Connector enhancer of kinase suppressor of ras 2 (Cnksr2) in Rattus norvegicus

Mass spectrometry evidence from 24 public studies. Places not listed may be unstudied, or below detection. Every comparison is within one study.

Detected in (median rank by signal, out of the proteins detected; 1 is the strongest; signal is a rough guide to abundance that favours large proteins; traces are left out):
- medial prefrontal cortex  rank 1000 of 4500 (1 study)
- hippocampus  rank 1100 of 4400 (9 studies, middle half 1000 to 1600)
- medial amygdala  rank 1300 of 4500 (1 study)
- lateral septum  rank 1200 of 3800 (1 study)
- neocortex  rank 1200 of 3300 (1 study)
- frontal cortex  rank 2000 of 5800 (2 studies, 990 to 3000)
- brain  rank 1500 of 3300 (5 studies, 1200 to 2200)
- cerebellum molecular layer  rank 1900 of 5100 (1 study)
- cortical neurons  rank 2200 of 4700 (1 study)
- nucleus accumbens  rank 2500 of 5900 (2 studies, 1500 to 3400)
- cerebellar white matter  rank 2900 of 4900 (1 study)
- cerebral cortex  rank 2600 of 3900 (1 study)

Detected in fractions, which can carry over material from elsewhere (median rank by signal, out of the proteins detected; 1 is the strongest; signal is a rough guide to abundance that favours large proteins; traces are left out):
- frontal cortex, synaptosomes  rank 740 of 6700 (1 study)
- hippocampus, synaptoneurosomes  rank 990 of 3800 (1 study)

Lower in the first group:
- right brain hemisphere of postnatal day 7 Wistar rat pups; hypoxia-ischemia with placebo vs sham surgery: 1.6× (n=12)
- hippocampus of 8.5-month-old male rats; NHE6 knockout vs wild type: 1.3× (n=7)

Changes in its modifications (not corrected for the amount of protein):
- S325 phosphorylation (Q9Z1T4): differentiated rat L6 myotubes; hyperosmotic stress vs untreated: 1.8× higher (n=3)
- S467 phosphorylation (Q9Z1T4): brain of adult male Sprague-Dawley rats; polymyxin B (1.0 mg/kg, 1 h) vs vehicle: 9.3× higher (n=5)